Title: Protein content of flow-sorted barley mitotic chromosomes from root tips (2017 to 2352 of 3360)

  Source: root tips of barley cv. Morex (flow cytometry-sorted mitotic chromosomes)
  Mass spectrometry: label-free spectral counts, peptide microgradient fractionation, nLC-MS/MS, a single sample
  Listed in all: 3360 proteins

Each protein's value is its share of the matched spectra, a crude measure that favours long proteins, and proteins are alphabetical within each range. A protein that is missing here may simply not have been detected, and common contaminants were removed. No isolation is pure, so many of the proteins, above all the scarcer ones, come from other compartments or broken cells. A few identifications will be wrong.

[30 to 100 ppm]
Uncharacterized protein (A0A287DU90); Transmembrane 9 superfamily member (A0A287DZH8); Uncharacterized protein (A0A287E2Q1); Uncharacterized protein (A0A287E2Q4); Uncharacterized protein (A0A287E2Q8); Uncharacterized protein (A0A287E2R9); Uncharacterized protein (A0A287E519); Uncharacterized protein (A0A287E525); Uncharacterized protein (A0A287E536); Uncharacterized protein (A0A287E9M7); ATP-dependent DNA helicase 2 subunit KU80 (A0A287ECC4); ATP-dependent DNA helicase 2 subunit KU80 (A0A287ECE1); ATP-dependent DNA helicase 2 subunit KU80 (A0A287ECG6); ATP-dependent DNA helicase 2 subunit KU80 (A0A287ECH4); ATP-dependent DNA helicase 2 subunit KU80 (A0A287ECH9); Glutamine amidotransferase type-1 domain-containing protein (A0A287F8Q5); Glutamine amidotransferase type-1 domain-containing protein (A0A287F8R0); Glutamine amidotransferase type-1 domain-containing protein (A0A287F8R6); Glutamine amidotransferase type-1 domain-containing protein (A0A287F8R9); Glutamine amidotransferase type-1 domain-containing protein (A0A287F8S0); Glutamine amidotransferase type-1 domain-containing protein (A0A287F8T4); Glutamine amidotransferase type-1 domain-containing protein (A0A287F8U3); BRO1 domain-containing protein (A0A287FBY5); Uncharacterized protein (A0A287FCB0); Uncharacterized protein (A0A287FCC2).
Uncharacterized protein (A0A287FCC3); DNA ligase (A0A287FCJ1); DNA ligase (A0A287FCJ3); DNA ligase (A0A287FCJ4); DNA ligase (A0A287FCJ6); DNA ligase (A0A287FCJ9); DNA ligase (A0A287FCK1); DNA ligase (A0A287FCK3); DNA ligase (A0A287FCK4); DNA ligase (A0A287FCK5); DNA ligase (A0A287FCK8); DNA ligase (A0A287FCK9); DNA ligase (A0A287FCL0); DNA ligase (A0A287FCL5); DNA ligase (A0A287FCL8); DNA ligase (A0A287FCM3); DNA ligase (A0A287FCM8); DNA ligase (A0A287FCN3); Uncharacterized protein (A0A287FF16); Uncharacterized protein (A0A287GH91); UBIQUITIN_CONJUGAT_2 domain-containing protein (A0A287GLA0); UBIQUITIN_CONJUGAT_2 domain-containing protein (A0A287GLB5); Uncharacterized protein (A0A287GQT5); Uncharacterized protein (A0A287GQT9); Uncharacterized protein (A0A287GQU9).
Uncharacterized protein (A0A287GQX2); Uncharacterized protein (A0A287GQX7); DAHP_synth_1 domain-containing protein (A0A287H6X4); DAHP_synth_1 domain-containing protein (A0A287H6X9); DAHP_synth_1 domain-containing protein (A0A287H6Z5); DAHP_synth_1 domain-containing protein (A0A287H700); DAHP_synth_1 domain-containing protein (A0A287H743); DAHP_synth_1 domain-containing protein (A0A287H766); EF1_GNE domain-containing protein (A0A287HBW7); LRRNT_2 domain-containing protein (A0A287HRP7); NTF2 domain-containing protein (A0A287HTW2); NTF2 domain-containing protein (A0A287HTX4); J domain-containing protein (A0A287I9H2); Aldo_ket_red domain-containing protein (A0A287I9T5); Aldo_ket_red domain-containing protein (A0A287I9V4); Uncharacterized protein (A0A287IBC4); Uncharacterized protein (A0A287IBE2); Uncharacterized protein (A0A287IEN7); Histidinol dehydrogenase chloroplastic (A0A287IEP2); Histidinol dehydrogenase chloroplastic (A0A287IER0); Uncharacterized protein (A0A287IET4); Uncharacterized protein (A0A287IET8); Uncharacterized protein (A0A287IET9); Uncharacterized protein (A0A287IEU3); PCI domain-containing protein (A0A287IJ79).
PCI domain-containing protein (A0A287IJ80); Peptidylprolyl isomerase (A0A287IJR3); Uncharacterized protein (A0A287J911); Uncharacterized protein (A0A287J957); Uncharacterized protein (A0A287J9E6); Aldedh domain-containing protein (A0A287JCK8); Aldedh domain-containing protein (A0A287JCX0); Uncharacterized protein (A0A287JGV4); UBIQUITIN_CONJUGAT_2 domain-containing protein (A0A287JLK6); APH domain-containing protein (A0A287JQT0); Fructose-bisphosphate aldolase (A0A287JXM2); Fructose-bisphosphate aldolase (A0A287JXP2); Uncharacterized protein (A0A287K4R2); Uncharacterized protein (A0A287KG95); Uncharacterized protein (A0A287KGA0); Uncharacterized protein (A0A287KGA1); Uncharacterized protein (A0A287KGA4); Uncharacterized protein (A0A287KGA5); Uncharacterized protein (A0A287KGA6); Uncharacterized protein (A0A287KGA7); Uncharacterized protein (A0A287KGA9); Uncharacterized protein (A0A287KGB0); Uncharacterized protein (A0A287KGB1); Uncharacterized protein (A0A287KGB2); Uncharacterized protein (A0A287KGB4).
Uncharacterized protein (A0A287KGB6); Uncharacterized protein (A0A287KGB7); Uncharacterized protein (A0A287KGB8); Uncharacterized protein (A0A287KGC0); Uncharacterized protein (A0A287KGC1); Uncharacterized protein (A0A287KGC4); Uncharacterized protein (A0A287KGC6); Uncharacterized protein (A0A287KGC7); Uncharacterized protein (A0A287KGC8); Uncharacterized protein (A0A287KGC9); Uncharacterized protein (A0A287KGD1); Uncharacterized protein (A0A287KGD3); Uncharacterized protein (A0A287KGD8); Uncharacterized protein (A0A287KGG5); Uncharacterized protein (A0A287KGH5); Uncharacterized protein (A0A287KGI5); Uncharacterized protein (A0A287KGJ0); MPN domain-containing protein (A0A287KSV7); Uncharacterized protein (A0A287KTI1); Uncharacterized protein (A0A287KWN7); Uncharacterized protein (A0A287KWP4); Uncharacterized protein (A0A287KWP9); Uncharacterized protein (A0A287KWQ3); OBG-type G domain-containing protein (A0A287KZX2); N-acetyltransferase domain-containing protein (A0A287L2X2).
UBIQUITIN_CONJUGAT_2 domain-containing protein (A0A287LA37); HABP4_PAI-RBP1 domain-containing protein (A0A287LHF7); Vps53_N domain-containing protein (A0A287M5B5); Vps53_N domain-containing protein (A0A287M5C3); Uncharacterized protein (A0A287MAI2); Peptidase A1 domain-containing protein (A0A287MHW4); OMPdecase domain-containing protein (A0A287MLX7); Uncharacterized protein (A0A287MPK1); Uncharacterized protein (A0A287MPK9); Uncharacterized protein (A0A287MUJ8); MIF4G domain-containing protein (A0A287NYS4); MIF4G domain-containing protein (A0A287NZ18); MIF4G domain-containing protein (A0A287NZM5); Adenylosuccinate lyase (A0A287P260); RanBD1 domain-containing protein (A0A287P5H8); Uncharacterized protein (A0A287PFM7); Uncharacterized protein (A0A287PFN5); Uncharacterized protein (A0A287PG12); Uncharacterized protein (A0A287PG26); Uncharacterized protein (A0A287PPL0); Uncharacterized protein (A0A287PPT5); Uncharacterized protein (A0A287PQQ8); tRNA-synt_1e domain-containing protein (A0A287PT45); Uncharacterized protein (A0A287Q5K9); Uncharacterized protein (A0A287Q5L0).
Uncharacterized protein (A0A287Q5M3); Uncharacterized protein (A0A287Q5X8); Uncharacterized protein (A0A287Q697); Pribosyltran domain-containing protein (A0A287QI28); Metalloenzyme domain-containing protein (A0A287QQF3); Uncharacterized protein (A0A287QSX4); Uncharacterized protein (A0A287QSX7); Uncharacterized protein (A0A287QT65); Uncharacterized protein (A0A287QTB3); Uncharacterized protein (A0A287QTC9); Transmembrane 9 superfamily member (A0A287QVJ6); Transmembrane 9 superfamily member (A0A287QVM8); Transmembrane 9 superfamily member (A0A287QVS2); Calcium-transporting ATPase (A0A287QZJ4); Calcium-transporting ATPase (A0A287QZR5); Aminotran_1_2 domain-containing protein (A0A287RM17); Aminotran_1_2 domain-containing protein (A0A287RM73); Proteasome subunit beta (A0A287RUD7); Proteasome subunit beta (A0A287RUQ0); Proteasome subunit beta (A0A287RUW1); Uncharacterized protein (A0A287RV41); Uncharacterized protein (A0A287RVL7); Proteasome subunit beta type (A0A287RXT6); Uncharacterized protein (A0A287SG11); Uncharacterized protein (A0A287SG34).
Uncharacterized protein (A0A287SJA9); ACB domain-containing protein (A0A287SWE0); ACB domain-containing protein (A0A287SWF2); ACB domain-containing protein (A0A287SWG7); Cellulose synthase (A0A287SWL7); Cellulose synthase (A0A287SWM6); Cellulose synthase (A0A287SWN4); Cellulose synthase (A0A287SWQ0); Cellulose synthase (A0A287SWQ3); Cellulose synthase (A0A287SWS9); Arf-GAP domain-containing protein (A0A287T0X1); Arf-GAP domain-containing protein (A0A287T119); Aha1_N domain-containing protein (A0A287THY1); Aha1_N domain-containing protein (A0A287THZ8); Aha1_N domain-containing protein (A0A287TIC3); Uncharacterized protein (A0A287TPY0); Uncharacterized protein (A0A287TQ18); Uncharacterized protein (A0A287TQ27); Uncharacterized protein (A0A287TQ60); Uncharacterized protein (A0A287TQ65); Uncharacterized protein (A0A287TQE3); Uncharacterized protein (A0A287TQE8); J domain-containing protein (A0A287TVB2); J domain-containing protein (A0A287TVH0); J domain-containing protein (A0A287TVZ6).
PHB domain-containing protein (A0A287U373); Uncharacterized protein (A0A287U580); Uncharacterized protein (A0A287U5N0); Uncharacterized protein (A0A287U5X1); GTP_cyclohydro2 domain-containing protein (A0A287U617); Uncharacterized protein (A0A287U674); Uncharacterized protein (A0A287UHU1); Uncharacterized protein (A0A287UVZ3); Uncharacterized protein (A0A287UVZ6); Uncharacterized protein (A0A287UVZ7); Uncharacterized protein (A0A287UW02); Uncharacterized protein (A0A287UW40); Uncharacterized protein (A0A287UW51); Uncharacterized protein (A0A287UWH4); Eukaryotic translation initiation factor 3 subunit G (A0A287UZC3); Transmembrane 9 superfamily member (A0A287V156); Transmembrane 9 superfamily member (A0A287V1K8); Uncharacterized protein (A0A287V6E4); Uncharacterized protein (A0A287VB74); Uncharacterized protein (A0A287VBC2); Uncharacterized protein (A0A287VBD4); Uncharacterized protein (A0A287VC53); Uncharacterized protein (A0A287VC61); Uncharacterized protein (A0A287VC67); Acetyltransferase component of pyruvate dehydrogenase complex (A0A287VCH6).
Dihydrolipoamide acetyltransferase component of pyruvate dehydrogenase complex (A0A287VCH8); Acetyltransferase component of pyruvate dehydrogenase complex (A0A287VCI2); Dihydrolipoamide acetyltransferase component of pyruvate dehydrogenase complex (A0A287VCI7); Acetyltransferase component of pyruvate dehydrogenase complex (A0A287VCI8); Acetyltransferase component of pyruvate dehydrogenase complex (A0A287VCJ2); Dihydrolipoamide acetyltransferase component of pyruvate dehydrogenase complex (A0A287VCJ8); Acetyltransferase component of pyruvate dehydrogenase complex (A0A287VCN0); Acetyltransferase component of pyruvate dehydrogenase complex (A0A287VCN5); Acetyltransferase component of pyruvate dehydrogenase complex (A0A287VCN6); Acetyltransferase component of pyruvate dehydrogenase complex (A0A287VCP1); Acetyltransferase component of pyruvate dehydrogenase complex (A0A287VCP5); Acetyltransferase component of pyruvate dehydrogenase complex (A0A287VCQ0); PNP_UDP_1 domain-containing protein (A0A287VET8); PNP_UDP_1 domain-containing protein (A0A287VEU6); Uncharacterized protein (A0A287VN80); Uncharacterized protein (A0A287VN93); Uncharacterized protein (A0A287VNA1); Uncharacterized protein (A0A287VNB6); Uncharacterized protein (A0A287VNC2); Uncharacterized protein (A0A287VNP5); Uncharacterized protein (A0A287VNQ0); Uncharacterized protein (A0A287VP11); Peptidase_S9 domain-containing protein (A0A287W1E7); C2 domain-containing protein (A0A287W2N7); Uncharacterized protein (A0A287W4F5).
Uncharacterized protein (A0A287W4L2); Peptidase S1 domain-containing protein (A0A287W4N3); NmrA domain-containing protein (A0A287WDR4); NmrA domain-containing protein (A0A287WE43); Uncharacterized protein (A0A287WK03); Uncharacterized protein (A0A287WL31); Uncharacterized protein (A0A287WL35); Uncharacterized protein (A0A287WL38); Uncharacterized protein (A0A287WLD5); Uncharacterized protein (A0A287WLD9); Polyadenylate-binding protein (A0A287WPV3); Polyadenylate-binding protein (A0A287WPW8); Polyadenylate-binding protein (A0A287WQ57); Tryptophan synthase (A0A287WVK2); Uncharacterized protein (A0A287WY32); Uncharacterized protein (A0A287WY53); Uncharacterized protein (A0A287WY69); Uncharacterized protein (A0A287WYC3); Uncharacterized protein (A0A287WYC8); Uncharacterized protein (A0A287WYG1); Uncharacterized protein (A0A287X085); Uncharacterized protein (A0A287X1D2); Uncharacterized protein (A0A287X1N0); Uncharacterized protein (A0A287X1N7); UBIQUITIN_CONJUGAT_2 domain-containing protein (A0A287X2E8).
Alba domain-containing protein (A0A287X4S1); Uncharacterized protein (A0A287XQ70); Uncharacterized protein (A0A287XQ93); Uncharacterized protein (A0A287XQC4); Uncharacterized protein (A0A287XQE7); Uncharacterized protein (A0A287XQI5); Uncharacterized protein (A0A287XQL3); Uncharacterized protein (A0A287XQM5); Amino_oxidase domain-containing protein (A0A287XYI9); phosphopyruvate hydratase (LOC123395557); Transmembrane 9 superfamily member (LOC123395767); Proteasome subunit alpha type (LOC123399784); Uncharacterized protein (LOC123401337); Predicted protein (LOC123401568); J domain-containing protein (LOC123402012); Predicted protein (LOC123406032); Gamma carbonic anhydrase (LOC123407841); DUF7725 domain-containing protein (LOC123412578); Predicted protein (LOC123424850); glutathione transferase (LOC123425118); Mitochondrial pyruvate carrier (LOC123425740); Thioredoxin (LOC123426156); Histidinol dehydrogenase chloroplastic (LOC123426635); Peptidylprolyl isomerase (LOC123426841); ABC-type xenobiotic transporter (LOC123427802).
Uncharacterized protein (LOC123428581); Glutamine amidotransferase type-1 domain-containing protein (LOC123430898); Predicted protein (LOC123443387); OBG-type G domain-containing protein (LOC123443744); RNA helicase (LOC123445166); Uridine 5'-monophosphate synthase (LOC123445536); Splicing factor 3A subunit 1 (LOC123445588); alanine--glyoxylate transaminase (LOC123449571); cysteine--tRNA ligase (LOC123449680); DnaJ homolog subfamily C member 2 (LOC123451915); Predicted protein (LOC123453090); Calcium-transporting ATPase (M0V8W6); Vps53_N domain-containing protein (M0VR55); Abhydrolase_2 domain-containing protein (M0VRE1); Uncharacterized protein (M0VVN6); C2 domain-containing protein (M0W2V6); LRRNT_2 domain-containing protein (M0W7S2); ATP-dependent DNA helicase 2 subunit KU80 (M0WDK8); Uncharacterized protein (M0WDZ2); Uncharacterized protein (M0WFU5); Adenylosuccinate lyase (M0WRA2); Adenylosuccinate lyase (M0WRA3); AA_TRNA_LIGASE_II domain-containing protein (M0WVS8); Aminotran_1_2 domain-containing protein (M0WYH0); Uncharacterized protein (M0XA31).
Uncharacterized protein (M0XA32); Amino_oxidase domain-containing protein (M0XC59); Tryptophan synthase (M0XLU3); Uncharacterized protein (M0XMW5); Uncharacterized protein (M0XS61); RanBD1 domain-containing protein (M0XSD4); Acetyltransferase component of pyruvate dehydrogenase complex (M0XUB1); Uncharacterized protein (M0YUL2); Glutamate--cysteine ligase (M0Z9Y8); ATP-dependent 6-phosphofructokinase (PFK); Glycosyltransferase (UGT).